**LOC107942897 Glycine-rich RNA-binding protein in Gossypium hirsutum [D2D310]**

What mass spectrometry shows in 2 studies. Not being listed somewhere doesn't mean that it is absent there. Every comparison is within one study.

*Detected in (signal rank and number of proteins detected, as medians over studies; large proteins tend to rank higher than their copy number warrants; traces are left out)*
- pollen, tetrad stage | rank 150 of 4400 (1 study)
- pollen | rank 110 of 810 (1 study)
- pollen, uninucleate microspore stage | rank 400 of 4400 (1 study)
- leaf | rank 380 of 3000 (1 study)
- pollen, binucleate microspore stage | rank 570 of 4500 (1 study)
- anther | rank 770 of 3100 (1 study)
- mature pollen | rank 1800 of 4400 (1 study)